Saccharomyces cerevisiae CMR1 (DNA damage-binding protein CMR1)

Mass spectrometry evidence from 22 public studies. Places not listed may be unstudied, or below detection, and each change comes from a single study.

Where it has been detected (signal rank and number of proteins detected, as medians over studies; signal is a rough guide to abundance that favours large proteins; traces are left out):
- cultured cells  #2400 of 4100 (13 studies, middle half 1900 to 2700)

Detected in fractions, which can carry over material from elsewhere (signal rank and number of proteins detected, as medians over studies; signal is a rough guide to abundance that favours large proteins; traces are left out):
- cultured cells, chromatin  #1200 of 4600 (1 study)

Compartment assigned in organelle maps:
- nucleus  yeast cells

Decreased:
- chromatin fraction of alpha-factor G1-arrested Saccharomyces cerevisiae cells | Zeocin vs untreated, in wild-type cells | 2.9-fold (n=3)

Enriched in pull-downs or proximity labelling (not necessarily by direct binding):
- pull-downs with DNA baits from soluble protein extracts of wild-type Saccharomyces cerevisiae cells | telomeric DNA bait vs control DNA bait pull-down | 2.5-fold (n=4)
- affinity purifications of Sgo1-6His-3Flag from Saccharomyces cerevisiae cells arrested in benomyl vs affinity purifications from Saccharomyces cerevisiae cells arrested in benomyl | Sgo1-6His-3Flag pull-down vs untagged control | quantified only in wild-type Sgo1 (n=3)
- anti-FLAG pull-downs of Sgo1-6His-3FLAG from benomyl-arrested Saccharomyces cerevisiae cells vs anti-FLAG pull-downs of untagged Sgo1 from benomyl-arrested Saccharomyces cerevisiae cells | Sgo1-FLAG pull-down vs untagged control | 3.2-fold (n=5)

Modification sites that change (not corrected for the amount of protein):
- S62 phosphorylation (Q12510): Saccharomyces cerevisiae wild-type cells grown in synthetic dextrose complete medium | nitrogen starvation vs exponential growth, wild type | 3.3-fold higher (n=6)
- S64 phosphorylation (Q12510): W303 Saccharomyces cerevisiae cells synchronized in G1 with alpha factor and released | nocodazole mitotic arrest (90 min) vs early S-phase (30 min) after release from G1 | 1.4-fold lower (n=3)
- S99 phosphorylation (Q12510): Saccharomyces cerevisiae cells grown in synthetic dextrose complete medium | rapamycin for 1 h vs untreated, in npr1 deletion cells | 2.1-fold higher (n=3)
- S99 phosphorylation (Q12510): Saccharomyces cerevisiae wild-type cells grown in synthetic dextrose complete medium | nitrogen starvation vs exponential growth, wild type | 2-fold higher (n=6)
- S99 phosphorylation (Q12510): Saccharomyces cerevisiae BY4741 cells | starvation vs exponential growth | 2.3-fold higher (n=2)